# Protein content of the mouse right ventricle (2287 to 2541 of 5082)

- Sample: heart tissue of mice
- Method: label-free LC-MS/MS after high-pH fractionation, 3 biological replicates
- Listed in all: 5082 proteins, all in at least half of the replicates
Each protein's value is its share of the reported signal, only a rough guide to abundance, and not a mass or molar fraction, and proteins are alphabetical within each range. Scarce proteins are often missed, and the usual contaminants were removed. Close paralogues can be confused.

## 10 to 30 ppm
- Abat, 4-aminobutyrate aminotransferase, mitochondrial
- Abcf1, ATP-binding cassette sub-family F member 1
- Ablim1, actin-binding LIM protein 1
- Abraxas2, family with sequence similarity 175, member B
- Acat2, Acetyl-CoA acetyltransferase, cytosolic
- Ace, Angiotensin-converting enzyme
- Acsl6, Long-chain-fatty-acid--CoA ligase 6
- Actr10, Actin-related protein 10
- Adam10, Disintegrin and metalloproteinase domain-containing protein 10
- Ado, 2-aminoethanethiol dioxygenase
- Akt1, RAC-alpha serine/threonine-protein kinase
- Aldob, Fructose-bisphosphate aldolase B
- Alyref, THO complex subunit 4
- Aplp2, amyloid beta (A4) precursor-like protein 2
- Arf6, ADP-ribosylation factor 6
- Arfgap1, ADP-ribosylation factor GTPase-activating protein 1
- Arhgef1, Rho guanine nucleotide exchange factor 1
- Arhgef7, Rho guanine nucleotide exchange factor 7
- Arl8a, ADP-ribosylation factor-like protein 8A
- Arpin, Arpin
- Atp6v0a1, V-type proton ATPase 116 kDa subunit a 1
- Atp6v1g1, V-type proton ATPase subunit G 1
- Bin2, bridging integrator 2
- Birc6, Dual E2 ubiquitin-conjugating enzyme/E3 ubiquitin-protein ligase BIRC6
- Bloc1s5, Biogenesis of lysosome-related organelles complex 1 subunit 5
- Bub3, Mitotic checkpoint protein BUB3
- Capn7, Calpain-7
- Capza1, capping protein (actin filament) muscle Z-line, alpha 1
- Carhsp1, Calcium-regulated heat stable protein 1
- Carnmt1, Carnosine N-methyltransferase
- Cars1, Cysteine--tRNA ligase, cytoplasmic
- Ccdc93, Coiled-coil domain-containing protein 93
- Cd47, Leukocyte surface antigen CD47
- Chchd5, Coiled-coil-helix-coiled-coil-helix domain-containing protein 5
- Chp1, Calcineurin B homologous protein 1
- Clptm1, Putative lipid scramblase CLPTM1
- Cnnm3, Metal transporter CNNM3
- Col14a1, collagen, type XIV, alpha 1
- Col18a1, Collagen alpha-1(XVIII) chain
- Cope, Coatomer subunit epsilon
- Coro6, Coronin-6
- Coro7, Coronin-7
- Cotl1, Coactosin-like protein
- Cpn2, Carboxypeptidase N subunit 2
- Crmp1, collapsin response mediator protein 1
- Ctbp2, C-terminal-binding protein 2
- Cyfip1, Cytoplasmic FMR1-interacting protein 1
- Cyrib, CYFIP-related Rac1 interactor B
- Ddah1, N(G),N(G)-dimethylarginine dimethylaminohydrolase 1
- Dek, Protein DEK
- Dip2b, Disco-interacting protein 2 homolog B
- Dnajc7, DnaJ homolog subfamily C member 7
- Dynll1, Dynein light chain 1, cytoplasmic
- Ece1, Endothelin-converting enzyme 1
- Ecm1, Extracellular matrix protein 1
- Eef1e1, Eukaryotic translation elongation factor 1 epsilon-1
- Eftud2, elongation factor Tu GTP binding domain containing 2
- Eif2b4, Translation initiation factor eIF2B subunit delta
- Eif4a3, Eukaryotic initiation factor 4A-III
- Eif6, Eukaryotic translation initiation factor 6
- Elac2, Zinc phosphodiesterase ELAC protein 2
- Entpd1, Ectonucleoside triphosphate diphosphohydrolase 1
- Esyt2, Extended synaptotagmin-2
- Exoc8, Exocyst complex component 8
- F12, Coagulation factor XII
- F13b, Coagulation factor XIII B chain
- Fam114a2, Protein FAM114A2
- Fam234a, Protein FAM234A
- Fam98a, Protein FAM98A
- Fbln2, Fibulin-2
- Fhl4, four and a half LIM domains 4
- Foxred1, FAD-dependent oxidoreductase domain-containing protein 1
- Fxr2, fragile X mental retardation, autosomal homolog 2
- Galk2, galactokinase 2
- Galt, galactose-1-phosphate uridyl transferase
- Gapvd1, GTPase-activating protein and VPS9 domain-containing protein 1
- Gatc, Glutamyl-tRNA(Gln) amidotransferase subunit C, mitochondrial
- Gbf1, Golgi-specific brefeldin A-resistance guanine nucleotide exchange factor 1
- Gbp7, Guanylate-binding protein 7
- Gclc, Glutamate--cysteine ligase catalytic subunit
- Gga1, ADP-ribosylation factor-binding protein GGA1
- Gng11, Guanine nucleotide-binding protein G(I)/G(S)/G(O) subunit gamma-11
- Gtpbp1, GTP-binding protein 1
- Hbs1l, Hbs1-like (S. cerevisiae)
- Hdhd5, Haloacid dehalogenase-like hydrolase domain-containing 5
- Hmgcs2, Hydroxymethylglutaryl-CoA synthase, mitochondrial
- Hspb3, Heat shock protein beta-3
- Htatip2, Protein HTATIP2
- Iah1, Isoamyl acetate-hydrolyzing esterase 1 homolog
- Igfbp7, insulin-like growth factor binding protein 7
- Il1rap, Interleukin-1 receptor accessory protein
- Irgm1, Immunity-related GTPase family M protein 1
- Ist1, IST1 homolog
- Isyna1, Inositol-3-phosphate synthase 1
- Kctd12, potassium channel tetramerisation domain containing 12
- Kpna6, Importin subunit alpha-7
- Lama5, Laminin subunit alpha-5
- Lamp2, Lysosome-associated membrane glycoprotein 2
- Limd1, LIM domain-containing protein 1
- Lims2, LIM and senescent cell antigen-like-containing domain protein 2
- Lipe, Hormone-sensitive lipase
- Lrrc20, Leucine-rich repeat-containing protein 20
- Lsm12, Protein LSM12
- Lsm2, LSM2 homolog, U6 small nuclear RNA associated (S. cerevisiae)
- Ly6c1, Lymphocyte antigen 6C1
- Maip1, m-AAA protease-interacting protein 1, mitochondrial
- Map1lc3a, Microtubule-associated protein 1 light chain 3 alpha
- Map4k4, mitogen-activated protein kinase kinase kinase kinase 4
- Mapk9, Mitogen-activated protein kinase 9
- Mfap4, Microfibril-associated glycoprotein 4
- Mgst1, Microsomal glutathione S-transferase 1
- Mob4, MOB-like protein phocein
- Mrpl20, Large ribosomal subunit protein bL20m
- Mrpl51, Large ribosomal subunit protein mL51
- Mrpl54, Large ribosomal subunit protein mL54
- Mrps21, Small ribosomal subunit protein bS21m
- Mrps25, Small ribosomal subunit protein mS25
- Mtg1, Mitochondrial ribosome-associated GTPase 1
- Mtrf1, Peptide chain release factor 1, mitochondrial
- Mup1, Major urinary protein 1
- Mybbp1a, Myb-binding protein 1A
- Myh14, Myosin-14
- Myzap, Myocardial zonula adherens protein
- Naa50, N-alpha-acetyltransferase 50
- Naalad2, N-acetylated-alpha-linked acidic dipeptidase 2
- Napg, Gamma-soluble NSF attachment protein
- Nars2, Asparaginyl-tRNA synthetase
- Nasp, nuclear autoantigenic sperm protein (histone-binding)
- Ncln, BOS complex subunit NCLN
- Ndrg1, Protein NDRG1
- Nek7, NIMA (never in mitosis gene a)-related expressed kinase 7
- Nek9, Serine/threonine-protein kinase Nek9
- Niban2, Protein Niban 2
- Nt5c1a, Cytosolic 5'-nucleotidase 1A
- Nudcd3, NudC domain-containing protein 3
- Nup155, Nuclear pore complex protein Nup155
- Oma1, Metalloendopeptidase OMA1, mitochondrial
- Ostf1, Osteoclast-stimulating factor 1
- Otud6b, Deubiquitinase OTUD6B
- Oxld1, Oxidoreductase-like domain-containing protein 1
- Pcyox1, Prenylcysteine oxidase 1
- Pdcd10, Programmed cell death protein 10
- Pde12, 2',5'-phosphodiesterase 12
- Pdxdc1, Pyridoxal-dependent decarboxylase domain-containing protein 1
- Pecr, Peroxisomal trans-2-enoyl-CoA reductase
- Pelo, Protein pelota homolog
- Phldb2, Pleckstrin homology-like domain family B member 2
- Pi4ka, phosphatidylinositol 4-kinase, catalytic, alpha polypeptide
- Pkn1, Serine/threonine-protein kinase N1
- Plcg1, 1-phosphatidylinositol 4,5-bisphosphate phosphodiesterase gamma-1
- Plod1, Procollagen-lysine,2-oxoglutarate 5-dioxygenase 1
- Ppat, Amidophosphoribosyltransferase
- Ppcs, Phosphopantothenate--cysteine ligase
- Ppox, Protoporphyrinogen oxidase
- Ppp1r13l, RelA-associated inhibitor
- Ppp2r5d, protein phosphatase 2, regulatory subunit B, delta
- Ppt1, Palmitoyl-protein thioesterase 1
- Prkag1, 5'-AMP-activated protein kinase subunit gamma-1
- Prkca, protein kinase C, alpha
- Prpf6, Pre-mRNA-processing factor 6
- Ptcd2, Pentatricopeptide repeat-containing protein 2, mitochondrial
- Ptgis, Prostacyclin synthase
- Ptpn23, Tyrosine-protein phosphatase non-receptor type 23
- Pts, 6-pyruvoyl tetrahydrobiopterin synthase
- Pxdn, Peroxidasin homolog
- Pycard, Apoptosis-associated speck-like protein containing a CARD
- Rab35, Ras-related protein Rab-35
- Rab3a, Ras-related protein Rab-3A
- Rab3gap1, Rab3 GTPase-activating protein catalytic subunit
- Rab3il1, Guanine nucleotide exchange factor for Rab-3A
- Rabep1, Rab GTPase-binding effector protein 1
- Ranbp3, Ran-binding protein 3
- Rangap1, Ran GTPase-activating protein 1
- Rbbp4, Histone-binding protein RBBP4
- Rbp4, retinol binding protein 4, plasma
- Rbpms, RNA-binding protein with multiple splicing
- Rexo2, Oligoribonuclease, mitochondrial
- Rilpl1, RILP-like protein 1
- Scamp1, Secretory carrier-associated membrane protein 1
- Scfd1, Sec1 family domain-containing protein 1
- Scn5a, sodium channel, voltage-gated, type V, alpha
- Sdf2l1, Stromal cell-derived factor 2-like protein 1
- Sdhaf2, Succinate dehydrogenase assembly factor 2, mitochondrial
- Sec13, Protein SEC13 homolog
- Septin4, Septin-4
- Serpina3n, serine (or cysteine) peptidase inhibitor, clade A, member 3N
- Setd3, Actin-histidine N-methyltransferase
- Sf3b1, splicing factor 3b, subunit 1
- Sf3b3, Splicing factor 3B subunit 3
- Shank3, SH3 and multiple ankyrin repeat domains protein 3
- Shmt1, Serine hydroxymethyltransferase, cytosolic
- Sirt3, NAD-dependent protein deacetylase sirtuin-3
- Slc2a4, Solute carrier family 2, facilitated glucose transporter member 4
- Slc44a2, Choline transporter-like protein 2
- Smarcc2, SWI/SNF complex subunit SMARCC2
- Smc1a, Structural maintenance of chromosomes protein 1A
- Snap29, Synaptosomal-associated protein 29
- Sncg, Gamma-synuclein
- Snf8, Vacuolar-sorting protein SNF8
- Snrpd1, Small nuclear ribonucleoprotein Sm D1
- Snrpg, Small nuclear ribonucleoprotein G
- Sntb2, syntrophin, basic 2
- Sod3, Extracellular superoxide dismutase [Cu-Zn]
- Sra1, steroid receptor RNA activator 1
- Srp14, Signal recognition particle 14 kDa protein
- Srrm2, Serine/arginine repetitive matrix protein 2
- Srsf5, Serine/arginine-rich splicing factor 5
- Stat1, signal transducer and activator of transcription 1
- Steap4, Metalloreductase STEAP4
- Stx17, Syntaxin-17
- Stx4, Syntaxin-4
- Stxbp1, Syntaxin-binding protein 1
- Sub1, Activated RNA polymerase II transcriptional coactivator p15
- Supt5h, Transcription elongation factor SPT5
- Svil, Supervillin
- Swap70, Switch-associated protein 70
- Syk, Tyrosine-protein kinase SYK
- Synpo2, synaptopodin 2
- Tamm41, TAM41, mitochondrial translocator assembly and maintenance protein, homolog (S. cerevisiae)
- Taok3, Serine/threonine-protein kinase TAO3
- Tbl2, Transducin beta-like protein 2
- Tbrg4, FAST kinase domain-containing protein 4
- Tcea1, transcription elongation factor A (SII) 1
- Tgfbi, Transforming growth factor-beta-induced protein ig-h3
- Thrap3, Thyroid hormone receptor-associated protein 3
- Tial1, Nucleolysin TIAR
- Timm22, Mitochondrial import inner membrane translocase subunit Tim22
- Tiprl, TIP41-like protein
- Tm9sf2, Transmembrane 9 superfamily member 2
- Tmed9, Transmembrane emp24 domain-containing protein 9
- Tnpo1, Transportin-1
- Trmt112, Multifunctional methyltransferase subunit TRM112-like protein
- Ttc19, Tetratricopeptide repeat protein 19, mitochondrial
- Twf1, Twinfilin-1
- Txnip, Thioredoxin-interacting protein
- Txnrd3, thioredoxin reductase 3
- Uap1, UDP-N-acetylglucosamine pyrophosphorylase 1
- Uba6, Ubiquitin-like modifier-activating enzyme 6
- Uba7, Ubiquitin-like modifier-activating enzyme 7
- Ubfd1, Ubiquitin domain-containing protein UBFD1
- Ubqln2, Ubiquilin-2
- Uchl5, Ubiquitin carboxyl-terminal hydrolase isozyme L5
- Usp10, Ubiquitin carboxyl-terminal hydrolase 10
- Usp24, ubiquitin specific peptidase 24
- Usp28, Ubiquitin carboxyl-terminal hydrolase 28
- Usp39, Ubiquitin carboxyl-terminal hydrolase 39
- Vat1, Synaptic vesicle membrane protein VAT-1 homolog
- Vps33b, Vacuolar protein sorting-associated protein 33B
- Vps45, Vacuolar protein sorting-associated protein 45
- Vps4b, Vacuolar protein sorting-associated protein 4B
- Vwf, Von Willebrand factor homolog
- Wdfy1, WD repeat and FYVE domain-containing protein 1
- Wdr77, Methylosome protein WDR77
- Wipi1, WD repeat domain phosphoinositide-interacting protein 1
- Ykt6, Synaptobrevin homolog YKT6